**ACADSB (Short/branched chain specific acyl-CoA dehydrogenase, mitochondrial) in Felis catus**

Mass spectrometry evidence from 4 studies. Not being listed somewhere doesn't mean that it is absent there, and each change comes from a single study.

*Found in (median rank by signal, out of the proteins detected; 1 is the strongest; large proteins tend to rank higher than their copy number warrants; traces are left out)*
renal cortex — no. 180 of 2600 (1 study)
renal medulla — no. 200 of 2400 (1 study)
oocytes — no. 600 of 3200 (1 study)
heart — no. 250 of 530 (1 study)
brain — no. 890 of 1300 (1 study)